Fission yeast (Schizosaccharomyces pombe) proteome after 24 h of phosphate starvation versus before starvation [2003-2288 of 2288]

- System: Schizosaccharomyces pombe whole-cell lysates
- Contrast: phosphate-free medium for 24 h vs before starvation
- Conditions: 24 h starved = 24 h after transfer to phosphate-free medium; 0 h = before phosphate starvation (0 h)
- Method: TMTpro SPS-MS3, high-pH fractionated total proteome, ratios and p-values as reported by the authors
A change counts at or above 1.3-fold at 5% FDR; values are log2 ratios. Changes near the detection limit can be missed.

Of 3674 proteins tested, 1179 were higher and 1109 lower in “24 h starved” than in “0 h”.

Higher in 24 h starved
gene	name	log2_ratio
SPCC553.02	Putative glutamine-dependent NAD(+) synthetase	+0.5
erg9	Squalene synthase	+0.5
bur6	Transcription regulator complex subunit bur6	+0.5
dlc1	Dynein light chain Tctex-type	+0.5
hat1	Histone acetyltransferase type B catalytic subunit	+0.5
hpc2	Histone promoter control protein 2	+0.5
SPCC1620.12c	Putative GTPase-activating protein C1620.12c	+0.5
bir1	Chromosomal passenger complex protein bir1	+0.5
are1	Probable sterol O-acyltransferase 1	+0.5
pda1	Pyruvate dehydrogenase E1 component subunit alpha, mitochondrial	+0.5
ppk5	Serine/threonine-protein kinase ppk5	+0.5
tvp18	Golgi apparatus membrane protein tvp18	+0.5
SPCC1672.11c	Probable cation-transporting ATPase C1672.11c	+0.5
coq6	Ubiquinone biosynthesis monooxygenase COQ6, mitochondrial	+0.5
SPBC800.12c	Uncharacterized ubiquitin-like protein C800.12c	+0.5
SPBC211.03c	Uncharacterized protein C211.03	+0.5
SPAPB17E12.14c	Probable 6-phosphofructo-2-kinase PB17E12.14c	+0.5
SPAC12G12.09	Uncharacterized protein C12G12.09	+0.5
acp2	F-actin-capping protein subunit beta	+0.5
ral2	Protein ral2	+0.5
tsc1	Tuberous sclerosis 1 protein homolog	+0.5
SPBC3H7.13	Uncharacterized protein C3H7.13	+0.5
let1	26S proteasome regulatory subunit 8 homolog	+0.5
SPAC9G1.05	Uncharacterized WD repeat-containing protein C9G1.05	+0.5
rrt2	Diphthine methyltransferase	+0.5
prz1	Transcriptional regulator prz1	+0.5
ubp10	Probable mRNA-splicing protein ubp10	+0.5
mug172	Meiotically up-regulated gene 172 protein	+0.5
bpb1	Branchpoint-bridging protein	+0.5
mmb1	Microtubule-associated protein mmb1	+0.5
rhb1	GTP-binding protein rhb1	+0.5
tsn1	Translin-1	+0.5
SPAPB1A10.13	Uncharacterized protein PB1A10.13	+0.5
taf9	SAGA complex/transcription factor TFIID complex subunit Taf9	+0.5
skp1	Suppressor of kinetochore protein 1	+0.5
vid27	Vacuolar import and degradation protein 27	+0.5
SPBC24C6.03	Probable proline--tRNA ligase, mitochondrial	+0.5
tmp1	Thymidylate kinase	+0.5
ppe1	Serine/threonine-protein phosphatase ppe1	+0.5
alg13	UDP-N-acetylglucosamine transferase subunit alg13	+0.5
spk1	Mitogen-activated protein kinase spk1	+0.5
vps54	Vacuolar protein sorting-associated protein 54	+0.5
sid2	Serine/threonine-protein kinase sid2	+0.5
nup211	Nucleoporin nup211	+0.5
tal1	Transaldolase	+0.5
ypt1	GTP-binding protein ypt1	+0.5
SPAC323.04	Uncharacterized ABC transporter ATP-binding protein C323.04	+0.5
abo1	ATPase histone chaperone abo1	+0.5
pck2	Protein kinase C-like 2	+0.5
gsa1	Glutathione synthetase large chain	+0.5
sod1	Superoxide dismutase [Cu-Zn]	+0.5
mug58	Uncharacterized kinase mug58	+0.5
SPAP27G11.02	TPR repeat-containing protein P27G11.02	+0.5
pyp1	Tyrosine-protein phosphatase 1	+0.5
SPAPB24D3.06c	UPF0613 protein PB24D3.06c	+0.5
bfr1	Brefeldin A resistance protein	+0.5
SPCC970.08	Uncharacterized inositol polyphosphate kinase C970.08	+0.5
SPBP8B7.26	Uncharacterized protein P8B7.26	+0.5
cdc28	Pre-mRNA-splicing factor ATP-dependent RNA helicase-like protein cdc28	+0.5
erg32	Delta(7)-sterol 5(6)-desaturase erg32	+0.5
pup2	Probable proteasome subunit alpha type-5	+0.5
SPBC36.11	Uncharacterized protein C36.11	+0.5
SPBP4H10.19c	Uncharacterized protein P4H10.19c	+0.5
tah18	NADPH-dependent diflavin oxidoreductase 1	+0.5
pts1	Probable proteasome subunit beta type-5	+0.5
tlg1	t-SNARE affecting a late Golgi compartment protein 1	+0.5
cyp7	Peptidylprolyl isomerase cyp7	+0.5
gpm1	Phosphoglycerate mutase	+0.5
sle1	Eisosome protein sle1	+0.5
apn2	DNA-(apurinic or apyrimidinic site) endonuclease 2	+0.5
smc5	Structural maintenance of chromosomes protein 5	+0.4
mto2	Gamma tubulin complex adapter mto2	+0.4
arp42	SWI/SNF and RSC complexes subunit arp42	+0.4
gmf1	Actin-depolymerizing factor gmf1	+0.4
exo70	Exocyst complex component exo70	+0.4
cut3	Structural maintenance of chromosomes protein 4	+0.4
sec2	Rab guanine nucleotide exchange factor sec2	+0.4
SPCC23B6.04c	CRAL-TRIO domain-containing protein C23B6.04c	+0.4
SPCC1494.08c	Uncharacterized protein C1494.08c	+0.4
mug154	Meiotically up-regulated gene 154 protein	+0.4
sid1	Serine/threonine-protein kinase sid1	+0.4
SPBC216.04c	Uncharacterized protein C216.04c	+0.4
cbp3	CBP3-like protein	+0.4
SPAC222.13c	Probable 6-phosphofructo-2-kinase C222.13c	+0.4
SPCC1739.04c	Uncharacterized protein C1739.04c	+0.4
scd1	Rho guanine nucleotide exchange factor scd1	+0.4
dsc1	DSC E3 ubiquitin ligase complex subunit 1	+0.4
pam1	Probable proteasome subunit beta type-6	+0.4
SPCC594.06c	Vacuolar morphogenesis protein 7 homolog	+0.4
ain1	Alpha-actinin-like protein 1	+0.4
pst1	Paired amphipathic helix protein pst1	+0.4
SPBC660.15	Uncharacterized RNA-binding protein C660.15	+0.4
erh1	Enhancer of rudimentary homolog 1	+0.4
SPAC18B11.11	Uncharacterized protein C18B11.11	+0.4
spj1	DnaJ-related protein spj1	+0.4
vti1	Vesicle transport v-SNARE protein vti1	+0.4
mmm1	Maintenance of mitochondrial morphology protein 1	+0.4
hob3	Protein hob3	+0.4
dml1	Protein dml1	+0.4
SPBC2A9.02	Uncharacterized protein C2A9.02	+0.4
cwf17	Pre-mRNA-splicing factor cwf17	+0.4
SPAC1952.08c	Pyridoxamine 5'-phosphate oxidase C1952.08c homolog	+0.4
coq8	Atypical kinase COQ8, mitochondrial	+0.4
tyw3	tRNA wybutosine-synthesizing protein 3	+0.4
tam1	Uncharacterized protein tam1	+0.4
vps901	Vacuolar protein sorting-associated protein vps901	+0.4
act1	Actin	+0.4
prp17	Pre-mRNA-processing factor 17	+0.4
SPAC12B10.01c	Probable ubiquitin fusion degradation protein C12B10.01c	+0.4
pmi40	Mannose-6-phosphate isomerase	+0.4
tcd1	tRNA threonylcarbamoyladenosine dehydratase	+0.4
SPBC83.16c	Inclusion body clearance protein IML2	+0.4
ogm2	Dolichyl-phosphate-mannose--protein mannosyltransferase 2	+0.4
SPBC530.09c	Putative mannose 6-phosphate receptor-like protein C530.09c	+0.4
wis4	MAP kinase kinase kinase wis4	+0.4
oar2	3-oxoacyl-[acyl-carrier-protein] reductase	+0.4
par1	Serine/threonine-protein phosphatase 2A 56 kDa regulatory subunit delta 1 isoform	+0.4
SPCC1393.13	Damage-control phosphatase SPCC1393.13	+0.4
pdb1	Pyruvate dehydrogenase E1 component subunit beta, mitochondrial	+0.4
SPAC24C9.09	Probable threonine--tRNA ligase, mitochondrial	+0.4
pnn1	Pinin homolog 1	+0.4
rsm23	Small ribosomal subunit protein mS29	+0.4
SPAC27E2.01	Uncharacterized glycosyl hydrolase C27E2.01	+0.4
gmh3	Alpha-1,2-galactosyltransferase gmh3	+0.4
tsc2	Tuberous sclerosis 2 protein homolog	+0.4
mug161	CWF19-like protein mug161	+0.4
nup45	Nucleoporin nup45	+0.4
SPBC20F10.03	Uncharacterized protein C20F10.03	+0.4
SPCC1322.09	Maintenance of telomere capping protein 1	+0.4
ubc14	Ubiquitin-conjugating enzyme E2 14	+0.4
rsc7	Chromatin structure-remodeling complex subunit rsc7	+0.4
SPAC12B10.10	Uncharacterized protein C12B10.10	+0.4
ndc80	Kinetochore protein ndc80	+0.4
mug70	Meiotically up-regulated gene 70 protein	+0.4
SPAC25B8.08	Dilute domain-containing protein SPAC25B8.08	+0.4
alf1	ATPase-like fidgetin	+0.4
SPAC16C9.04c	Putative general negative regulator of transcription C16C9.04c	+0.4
ret2	Coatomer subunit delta	+0.4
cki2	Casein kinase I homolog 2	+0.4
pgr1	Glutathione reductase	+0.4
SPCC24B10.19c	Uncharacterized protein C24B10.19c	+0.4
mrpl24	Large ribosomal subunit protein bL28m	+0.4
nte1	Lysophospholipase NTE1	+0.4
mad1	Spindle assembly checkpoint component mad1	+0.4
slm5	Asparagine--tRNA ligase, mitochondrial	+0.4
ino80	Chromatin-remodeling ATPase INO80	+0.4
SPBC577.10	Probable proteasome subunit beta type-7	+0.4
vas1	Valine--tRNA ligase, mitochondrial	+0.4
pcr1	Transcription factor pcr1	+0.4
SPBC19G7.02	Putative aminodeoxychorismate lyase	+0.4
nak1	Serine/threonine-protein kinase nak1	+0.4
SPCC584.03c	RanBD1 domain-containing protein C584.03c	+0.4
rtp1	RNA polymerase II assembly factor rtp1	+0.4
hxk2	Hexokinase-2	+0.4
csn1	COP9 signalosome complex subunit 1	+0.4
SPAC4F10.18	Uncharacterized WD repeat-containing protein C4F10.18	+0.4
pos5	NADH kinase pos5, mitochondrial	+0.4
pct1	mRNA-capping enzyme subunit beta	+0.4
ssp2	SNF1-like protein kinase ssp2	+0.4
aro7	Chorismate mutase	+0.4
cnd2	Condensin complex subunit 2	+0.4
apm3	AP-3 complex subunit mu	+0.4
tco89	Target of rapamycin complex 1 subunit tco89	+0.4
din1	Decapping nuclease din1	+0.4
SPBC119.15	GPN-loop GTPase 1	+0.4
SPAC1805.10	Uncharacterized protein C1805.10	+0.4
myo1	Myosin-1	+0.4
gma12	Alpha-1,2-galactosyltransferase	+0.4
SPBC19F8.03c	ENTH domain-containing protein C19F8.03c	+0.4
SPAC10F6.08c	HMG box-containing protein C10F6.08c	+0.4
res2	Cell division cycle-related protein res2/pct1	+0.4
elp4	Elongator complex protein 4	+0.4
abc4	ATP-binding cassette transporter abc4	+0.4
SPBC16A3.14	Small ribosomal subunit protein mS43	+0.4
nab2	Nuclear polyadenylated RNA-binding protein nab2	+0.4
she9	Sensitive to high expression protein 9 homolog, mitochondrial	+0.4
aat2	Aspartate aminotransferase, cytoplasmic	+0.4
SPCC576.02	Uncharacterized protein C576.02	+0.4

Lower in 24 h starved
gene	name	log2_ratio
dph5	Diphthine methyl ester synthase	-0.5
SPBC651.07	Uncharacterized protein SPBC651.07	-0.5
fil1	Transcription factor fil1	-0.5
SPBP4H10.07	Uncharacterized RING finger protein P4H10.07	-0.5
SPAC1B3.09c	Uncharacterized NOC2 family protein C1B3.09c	-0.5
fsf1	Sideroflexin fsf1	-0.5
SPAC637.06	Uncharacterized alpha-1,2-galactosyltransferase C637.06	-0.5
erg6	Sterol 24-C-methyltransferase erg6	-0.5
ppr8	Pentatricopeptide repeat-containing protein 8, mitochondrial	-0.5
elp3	Elongator complex protein 3	-0.5
lsm3	LSM complex subunit lsm3	-0.5
cis4	Probable zinc transporter cis4	-0.4
SPAC24B11.08c	Uncharacterized protein C24B11.08c	-0.4
mpc1	Probable mitochondrial pyruvate carrier 1	-0.4
prr1	Transcription factor prr1	-0.4
omh1	O-glycoside alpha-1,2-mannosyltransferase omh1	-0.4
SPCC1450.03	Uncharacterized protein C1450.03	-0.4
swc4	SWR1-complex protein 4	-0.4
mkt1	Post-transcriptional regulator mkt1	-0.4
fas1	Fatty acid synthase subunit beta	-0.4
SPAC694.04c	MYG1 protein C694.04c	-0.4
SPCC14G10.04	Uncharacterized protein C14G10.04	-0.4
wis1	Protein kinase wis1	-0.4
SPCC297.05	DENN domain-containing protein C297.05	-0.4
wrs1	Tryptophan--tRNA ligase, cytoplasmic	-0.4
nrk1	Nicotinamide riboside kinase	-0.4
cwf23	Pre-mRNA-splicing factor cwf23	-0.4
ade7	Phosphoribosylaminoimidazole-succinocarboxamide synthase	-0.4
SPAC227.05	Probable prefoldin subunit 4	-0.4
dhp1	5'-3' exoribonuclease 2	-0.4
SPCC1281.06c	Probable acyl-CoA desaturase	-0.4
hbs1	Elongation factor 1 alpha-like protein	-0.4
air1	Protein air1	-0.4
SPBC12C2.11	Probable glutamine--fructose-6-phosphate aminotransferase [isomerizing]	-0.4
glt1	Glutamate synthase [NADH]	-0.4
gdp1	Guanosine-diphosphatase	-0.4
nif1	Mitosis inhibitor nif1	-0.4
spt2	Protein spt2	-0.4
bit61	Target of rapamycin complex 2 subunit bit61	-0.4
SPAC4C5.01	Uncharacterized protein C4C5.01	-0.4
mtf2	Mitochondrial translation factor 2	-0.4
cho2	Phosphatidylethanolamine N-methyltransferase	-0.4
ctnnbl1	Beta-catenin-like protein 1 homolog	-0.4
med20	Mediator of RNA polymerase II transcription subunit 20	-0.4
mrps8	Small ribosomal subunit protein uS8m	-0.4
cwf15	Pre-mRNA-splicing factor cwf15	-0.4
SPBP8B7.23	Uncharacterized RING finger protein P8B7.23	-0.4
dfr1	Dihydrofolate reductase	-0.4
SPCC613.07	Putative box C/D snoRNA protein SPCC613.07	-0.4
rpc1	DNA-directed RNA polymerase III subunit rpc1	-0.4
SPBC460.02c	Putative glutathione S-transferase C460.02c	-0.4
set6	SET domain and MYND-type zinc finger protein 6	-0.4
ost1	Dolichyl-diphosphooligosaccharide--protein glycosyltransferase subunit 1	-0.4
SPAC4G9.22	Uncharacterized protein C4G9.22	-0.4
set10	Ribosomal lysine N-methyltransferase set10	-0.4
kap114	Importin subunit beta-5	-0.4
swd3	Set1 complex component swd3	-0.4
SPAC12B10.02c	Uncharacterized protein C12B10.02c	-0.4
saf1	Protein saf1	-0.4
rfc2	Replication factor C subunit 2	-0.4
tom40	Probable mitochondrial import receptor subunit tom40	-0.4
SPAC17A2.02c	Uncharacterized TLC domain-containing protein C17A2.02c	-0.4
pro1	Probable gamma-glutamyl phosphate reductase	-0.4
sap61	Pre-mRNA-splicing factor sap61	-0.4
pkd2	TRP-like ion channel pkd2	-0.4
mms19	DNA repair/transcription protein mms19	-0.4
SPBC1711.08	Uncharacterized protein C1711.08	-0.4
use1	Protein transport protein use1	-0.4
tif222	Translation initiation factor eIF2B subunit beta	-0.4
iws1	Transcription factor iws1	-0.4
utp15	U3 small nucleolar RNA-associated protein 15	-0.4
spp42	Pre-mRNA-splicing factor spp42	-0.4
SPAC227.10	Probable prefoldin subunit 2	-0.4
rss1	Heterochromatin silencing protein rss1	-0.4
rad60	DNA repair protein rad60	-0.4
cwf14	Pre-mRNA-splicing factor cwf14	-0.4
ade10	Bifunctional purine biosynthesis protein ade10	-0.4
mnn9	Mannan polymerase complex subunit mnn9	-0.4
SPBP8B7.17c	Putative hydroxymethylpyrimidine/phosphomethylpyrimidine kinase 1	-0.4
tim50	Mitochondrial import inner membrane translocase subunit tim50	-0.4
utp5	U3 small nucleolar RNA-associated protein 5	-0.4
ecm29	Proteasome component ecm29	-0.4
erv2	FAD-linked sulfhydryl oxidase erv2	-0.4
ubi5	Ubiquitin-ribosomal protein eS31B fusion protein	-0.4
rfc1	Replication factor C subunit 1	-0.4
tfa2	Transcription initiation factor IIE subunit beta	-0.4
SPCC1235.03	Smr domain-containing protein C1235.03	-0.4
ppc89	Spindle pole body protein ppc89	-0.4
met7	Probable folylpolyglutamate synthase	-0.4
SPBC651.09c	RNA polymerase-associated protein C651.09c	-0.4
sgt1	Protein ecdysoneless homolog	-0.4
SPAC3H8.02	CRAL-TRIO domain-containing protein C3H8.02	-0.4
frs1	Phenylalanine--tRNA ligase beta subunit	-0.4
SPBC902.04	Uncharacterized RNA-binding protein C902.04	-0.4
alt1	Putative alanine aminotransferase	-0.4
SPAC5H10.10	Putative NADPH dehydrogenase C5H10.10	-0.4
mrps16	Small ribosomal subunit protein bS16m	-0.4
ria1	Ribosome assembly protein 1	-0.4
pha2	Putative prephenate dehydratase	-0.4
SPAC5H10.03	Probable phosphatase SPAC5H10.03	-0.4
plg7	Putative phospholipase A2	-0.4
cwf18	Pre-mRNA-splicing factor cwf18	-0.4
not2	General negative regulator of transcription subunit 2	-0.4
cut6	Acetyl-CoA carboxylase	-0.4
his2	Histidinol dehydrogenase	-0.4
SPAC2C4.04c	UPF0538 protein C2C4.04c	-0.4
chr3	Chitin synthase regulatory factor 3	-0.4
met8	Siroheme biosynthesis protein met8	-0.4